**NBEAL2 (Neurobeachin like 2) in Sus scrofa**

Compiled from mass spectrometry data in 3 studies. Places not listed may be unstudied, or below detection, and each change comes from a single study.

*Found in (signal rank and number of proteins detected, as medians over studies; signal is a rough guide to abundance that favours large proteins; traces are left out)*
- airway leukocytes [#1400 of 2400 (1 study)]
- stomach pylorus [#2100 of 3000 (1 study)]
- pancreatic ductal organoids [#4500 of 8300 (1 study)]